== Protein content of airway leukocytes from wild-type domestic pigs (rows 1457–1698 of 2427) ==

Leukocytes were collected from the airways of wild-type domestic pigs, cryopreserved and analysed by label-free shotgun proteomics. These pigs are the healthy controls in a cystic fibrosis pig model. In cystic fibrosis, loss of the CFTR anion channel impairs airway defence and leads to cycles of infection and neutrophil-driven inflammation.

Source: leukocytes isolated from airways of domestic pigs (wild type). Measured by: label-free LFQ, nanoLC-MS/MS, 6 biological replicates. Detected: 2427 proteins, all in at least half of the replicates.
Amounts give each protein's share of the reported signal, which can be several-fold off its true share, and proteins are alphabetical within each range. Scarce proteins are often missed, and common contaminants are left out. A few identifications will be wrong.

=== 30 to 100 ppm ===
symbol	protein name
AARSD1	alanyl-tRNA editing protein Aarsd1
ABHD10	mycophenolic acid acyl-glucuronide esterase, mitochondrial isoform X2
ACBD3	Golgi resident protein GCP60
ACY1	Aminoacylase-1
ADA2	Adenosine deaminase 2
ADGRE5	adhesion G protein-coupled receptor E5 precursor
ADRM1	proteasomal ubiquitin receptor ADRM1 isoform X2
AHSA1	activator of 90 kDa heat shock protein ATPase homolog 1
AIFM1	apoptosis-inducing factor 1, mitochondrial isoform X1
AIP	AH receptor-interacting protein isoform X1
AK1	Adenylate kinase isoenzyme 1
ALDH1A3	aldehyde dehydrogenase family 1 member A3
ALOX5	arachidonate 5-lipoxygenase
AP3D1	AP-3 complex subunit delta-1 isoform X2
ARAP1	arf-GAP with Rho-GAP domain, ANK repeat and PH domain-containing protein 1
ARHGEF2	rho guanine nucleotide exchange factor 2 isoform X12
ARHGEF6	rho guanine nucleotide exchange factor 6 isoform X9
ARSA	arylsulfatase A precursor
ATP5IF1	ATPase inhibitor, mitochondrial
ATP6V0D1	V-type proton ATPase subunit d 1
ATP6V1C1	V-type proton ATPase subunit C 1 isoform X1
ATP6V1H	V-type proton ATPase subunit H
BCAS2	pre-mRNA-splicing factor SPF27
BLMH	bleomycin hydrolase
BLVRA	biliverdin reductase A
BOLA2B	bolA-like protein 2
BPHL	valacyclovir hydrolase precursor
BPNT1	3(2),5-bisphosphate nucleotidase 1 isoform X4
C12H17orf49	chromatin complexes subunit BAP18 isoform X2
CAB39	calcium-binding protein 39
CBL	E3 ubiquitin-protein ligase CBL isoform X1
CENPV	centromere protein V isoform X1
CHCHD3	MICOS complex subunit MIC19
CISD1	CDGSH iron-sulfur domain-containing protein 1
CLIC5	chloride intracellular channel protein 5
COL6A3	collagen alpha-3(VI) chain
COPG2	coatomer subunit gamma-2
COPS8	COP9 signalosome complex subunit 8
COPZ2	coatomer subunit zeta-2
CPSF7	cleavage and polyadenylation specificity factor subunit 7 isoform X3
CREB1	cyclic AMP-responsive element-binding protein 1 isoform X3
CRISP3	cysteine-rich secretory protein 3
CRLF3	cytokine receptor-like factor 3
CTBP2	C-terminal-binding protein 2 isoform X1
CTPS2	CTP synthase 2 isoform X2
CTSH	Pro-cathepsin H
CYFIP2	cytoplasmic FMR1-interacting protein 2 isoform X2
CZIB	UPF0587 protein C1orf123 homolog
DDX39A	ATP-dependent RNA helicase DDX39A
DDX42	ATP-dependent RNA helicase DDX42
DERA	deoxyribose-phosphate aldolase isoform X1
DHDH	Trans-1,2-dihydrobenzene-1,2-diol dehydrogenase
DHRS11	dehydrogenase/reductase SDR family member 11
DLG1	disks large homolog 1 isoform X1
DNAJA2	dnaJ homolog subfamily A member 2
DNAJB1	dnaJ homolog subfamily B member 1
DNAJB11	dnaJ homolog subfamily B member 11 isoform X1
DNAJC13	dnaJ homolog subfamily C member 13 isoform X2
DNPEP	aspartyl aminopeptidase
DPY30	protein dpy-30 homolog isoform X1
DPYD	Dihydropyrimidine dehydrogenase [NADP(+)]
DR1	protein Dr1
DRAP1	dr1-associated corepressor isoform X2
DYNC1LI1	cytoplasmic dynein 1 light intermediate chain 1
DYNC1LI2	cytoplasmic dynein 1 light intermediate chain 2
EIF2A	eukaryotic translation initiation factor 2A isoform X1
ENSA	Alpha-endosulfine
EPS15L1	epidermal growth factor receptor substrate 15-like 1 isoform X16
ETFDH	electron transfer flavoprotein-ubiquinone oxidoreductase, mitochondrial isoform X1
FAM98B	protein FAM98B
FARSA	phenylalanine--tRNA ligase alpha subunit isoform X2
FCGRT	IgG receptor FcRn large subunit p51 isoform X2
FIS1	mitochondrial fission 1 protein
FKBP15	FK506-binding protein 15
FXR1	fragile X mental retardation syndrome-related protein 1 isoform X8
G3BP2	ras GTPase-activating protein-binding protein 2 isoform X2
GATAD2B	transcriptional repressor p66-beta isoform X2
GET3	
GFUS	GDP-L-fucose synthase isoform X1
GGT5	gamma-glutamyltransferase 5 isoform X5
GLB1	beta-galactosidase
GNA13	guanine nucleotide-binding protein subunit alpha-13
GRHPR	glyoxylate reductase/hydroxypyruvate reductase
H1-0	histone H1.0
H1-3	histone H1.3-like protein
HAGH	hydroxyacylglutathione hydrolase, mitochondrial isoform X8
HSD17B12	very-long-chain 3-oxoacyl-CoA reductase isoform X1
HSDL2	hydroxysteroid dehydrogenase-like protein 2 isoform X1
IAH1	isoamyl acetate-hydrolyzing esterase 1 homolog isoform X1
IGBP1	immunoglobulin-binding protein 1
IGF2BP3	insulin-like growth factor 2 mRNA-binding protein 3 isoform X2
ILKAP	integrin-linked kinase-associated serine/threonine phosphatase 2C isoform X2
INPP5D	phosphatidylinositol 3,4,5-trisphosphate 5-phosphatase 1 isoform X1
IPO7	importin-7 isoform X1
JPT1	jupiter microtubule associated homolog 1
KBTBD11	kelch repeat and BTB domain-containing protein 11
KRT18	keratin, type I cytoskeletal 18
LAMTOR2	ragulator complex protein LAMTOR2
LIPA	lysosomal acid lipase/cholesteryl ester hydrolase isoform X1
LOC102163838	non-secretory ribonuclease-like
LOC110260568	methyltransferase-like protein 7A
LOC396867	Cystatin-A8
LRRC47	leucine-rich repeat-containing protein 47
LSM7	U6 snRNA-associated Sm-like protein LSm7
LZIC	protein LZIC
M6PR	cation-dependent mannose-6-phosphate receptor
MAP1S	microtubule-associated protein 1S isoform X1
MBOAT7	lysophospholipid acyltransferase 7 isoform X2
ME2	NAD-dependent malic enzyme, mitochondrial
MECP2	methyl-CpG-binding protein 2
MESD	LDLR chaperone MESD
MGST1	Microsomal glutathione S-transferase 1
MLEC	malectin
MOBKL3	mps one binder kinase activator-like 3
MPP1	55 kDa erythrocyte membrane protein isoform X1
MRPL12	39S ribosomal protein L12, mitochondrial isoform X2
MRPS36	28S ribosomal protein S36, mitochondrial
MTCH2	mitochondrial carrier homolog 2
MTREX	superkiller viralicidic activity 2-like 2
MYH14	myosin-14 isoform X6
MYLK	myosin light chain kinase, smooth muscle isoform X5
MYOF	myoferlin isoform X5
NAA10	N-alpha-acetyltransferase 10 isoform X2
NAXE	NAD(P)H-hydrate epimerase
NDUFA10	NADH dehydrogenase [ubiquinone] 1 alpha subcomplex subunit 10, mitochondrial
NDUFA6	NADH dehydrogenase [ubiquinone] 1 alpha subcomplex subunit 6
NDUFA9	NADH dehydrogenase [ubiquinone] 1 alpha subcomplex subunit 9, mitochondrial
NDUFS2	NADH dehydrogenase [ubiquinone] iron-sulfur protein 2, mitochondrial isoform X2
NDUFS6	NADH dehydrogenase [ubiquinone] iron-sulfur protein 6, mitochondrial
NDUFV2	NADH dehydrogenase [ubiquinone] flavoprotein 2, mitochondrial
NECAP2	adaptin ear-binding coat-associated protein 2 isoform X1
NFIB	nuclear factor 1 B-type isoform X10
NUP62	nuclear pore glycoprotein p62
NUP88	nuclear pore complex protein Nup88 isoform X2
OXSR1	Serine/threonine-protein kinase OSR1
PADI4	protein-arginine deiminase type-4 isoform X2
PDLIM7	PDZ and LIM domain protein 7 isoform X5
PFDN6	prefoldin subunit 6
PFN2	profilin-2 isoform X2
PGRMC2	membrane-associated progesterone receptor component 2
PIP4K2B	phosphatidylinositol 5-phosphate 4-kinase type-2 beta
PKN1	serine/threonine-protein kinase N1 isoform X2
PLD4	phospholipase D4 isoform X7
PLOD3	procollagen-lysine,2-oxoglutarate 5-dioxygenase 3 isoform X2
PLP2	proteolipid protein 2
PLPBP	proline synthase co-transcribed bacterial homolog protein isoform X1
POFUT1	GDP-fucose protein O-fucosyltransferase 1 isoform X1
POLR2B	DNA-directed RNA polymerase II subunit RPB2
PPM1B	protein phosphatase 1B
PPM1F	protein phosphatase 1F isoform X1
PPM1G	protein phosphatase 1G isoform X1
PPP1R9B	neurabin-2
PPP2R1B	serine/threonine-protein phosphatase 2A 65 kDa regulatory subunit A beta isoform isoform X3
PQBP1	polyglutamine-binding protein 1 isoform X1
PRMT5	protein arginine N-methyltransferase 5
PRPF31	U4/U6 small nuclear ribonucleoprotein Prp31
PRPF4	U4/U6 small nuclear ribonucleoprotein Prp4 isoform X1
PRPF6	pre-mRNA-processing factor 6 isoform X2
PRPS2	ribose-phosphate pyrophosphokinase 2
PSAT1	phosphoserine aminotransferase
PSMB2	proteasome subunit beta type-2
PSMB9	proteasome subunit beta type-9
PSMD7	26S proteasome non-ATPase regulatory subunit 7
PSME3	Proteasome activator complex subunit 3
PTGR1	Prostaglandin reductase 1
PTPN11	tyrosine-protein phosphatase non-receptor type 11 isoform X4
PYM1	partner of Y14 and mago isoform X2
RAB21	ras-related protein Rab-21
RAB31	ras-related protein Rab-31
RAB5A	Ras-related protein Rab-5A
RAE1	mRNA export factor
RAP1A	ras-related protein Rap-1A isoform X1
RAP2A	Ras-related protein Rap-2a
RBM12	RNA-binding protein 12
RBPJ	recombining binding protein suppressor of hairless isoform X4
RBX1	E3 ubiquitin-protein ligase RBX1 isoform X2
RCSD1	capZ-interacting protein isoform X1
RELA	transcription factor p65
RNF114	E3 ubiquitin-protein ligase RNF114
RPA3	replication protein A 14 kDa subunit
RPE	ribulose-phosphate 3-epimerase isoform X3
RPL36A	Large ribosomal subunit protein eL42
RUFY1	RUN and FYVE domain-containing protein 1 isoform X2
SAP18	histone deacetylase complex subunit SAP18
SASH3	SAM and SH3 domain-containing protein 3
SBDS	ribosome maturation protein SBDS
SEC23B	protein transport protein Sec23B isoform X1
SEC24C	protein transport protein Sec24C isoform X2
SERPINB9	serpin B9
SF3A2	splicing factor 3A subunit 2
SF3B5	splicing factor 3B subunit 5
SF3B6	splicing factor 3B subunit 6
SGCD	delta-sarcoglycan isoform X1
SH3GLB2	endophilin-B2 isoform X11
SHMT1	serine hydroxymethyltransferase, cytosolic
SKIC8	WD repeat-containing protein 61 isoform X1
SLK	STE20-like serine/threonine-protein kinase isoform X2
SMAP2	stromal membrane-associated protein 2 isoform X3
SMARCA4	transcription activator BRG1 isoform X21
SNX18	sorting nexin-18 isoform X2
SORBS3	vinexin
SPATS2L	SPATS2-like protein isoform X2
SPCS3	signal peptidase complex subunit 3
SRRM1	serine/arginine repetitive matrix protein 1 isoform X1
SRSF11	serine/arginine-rich splicing factor 11
SSBP1	single-stranded DNA-binding protein, mitochondrial isoform X4
STAB1	stabilin-1 isoform X5
STK26	serine/threonine-protein kinase 26
STOML2	stomatin-like protein 2, mitochondrial
STX12	syntaxin-12
SUMO1	Small ubiquitin-related modifier 1
SURF4	surfeit locus protein 4
SWAP70	switch-associated protein 70
TAF15	TATA-binding protein-associated factor 2N
TBCD	tubulin-specific chaperone D
TCIRG1	V-type proton ATPase 116 kDa subunit a isoform X3
THEMIS2	protein THEMIS2
THYN1	thymocyte nuclear protein 1 isoform X2
TLN2	talin-2 isoform X5
TM9SF3	transmembrane 9 superfamily member 3
TMEM119	transmembrane protein 119
TOLLIP	toll-interacting protein
TOR1AIP1	torsin-1A-interacting protein 1
TRAPPC3	trafficking protein particle complex subunit 3
TSN	translin isoform X1
TUBB4A	tubulin beta-4A chain
UBE2M	NEDD8-conjugating enzyme Ubc12
UCHL3	Ubiquitin carboxyl-terminal hydrolase isozyme L3
UFD1	ubiquitin fusion degradation protein 1 homolog isoform X1
UFL1	E3 UFM1-protein ligase 1
UQCRB	ubiquinol-cytochrome c reductase binding protein
VBP1	prefoldin subunit 3 isoform X1
VKORC1	vitamin K epoxide reductase complex subunit 1 isoform X2
VPS26A	vacuolar protein sorting-associated protein 26A isoform X3
VPS36	vacuolar protein-sorting-associated protein 36 isoform X1
WDFY1	WD repeat and FYVE domain-containing protein 1
WDR82	WD repeat-containing protein 82
XPNPEP1	xaa-Pro aminopeptidase 1 isoform X3
XPNPEP2	Xaa-Pro aminopeptidase 2
XRCC5	X-ray repair cross-complementing protein 5 isoform X3

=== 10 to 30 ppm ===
symbol	name
ACAT2	acetyl-CoA acetyltransferase, cytosolic
NCBP1	nuclear cap-binding protein subunit 1